Headspace volatiles of Zingiber aromaticum rhizome from Indonesia

Rhizomes of Zingiber aromaticum, a little-used ginger-family spice grown in Indonesia, were thawed, sliced thinly and warmed in sealed vials. The vapour above them was sampled with a solid-phase microextraction fibre and analysed by gas chromatography–mass spectrometry. This headspace approach captures the volatile aroma compounds that give spices their smell.

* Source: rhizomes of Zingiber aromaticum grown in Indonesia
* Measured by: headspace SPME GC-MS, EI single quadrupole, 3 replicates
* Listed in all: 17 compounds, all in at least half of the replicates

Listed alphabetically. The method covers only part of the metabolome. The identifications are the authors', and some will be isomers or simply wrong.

* 3-Carene
* alpha-Campholenal
* alpha-Pinene
* alpha-Terpineol
* beta-Myrcene
* Borneol
* Bornyl acetate
* Camphene
* Camphor
* Caryophyllene
* Eucalyptol
* Humulene
* Limonene
* Linalool
* o-Cymene
* trans-beta-Ocimene
* Tricyclene

The detected compounds are almost entirely mono- and sesquiterpenes. They include camphane-type monoterpenes (camphene, camphor, borneol, bornyl acetate, tricyclene) alongside the sesquiterpenes caryophyllene and humulene. The list is not ordered by amount.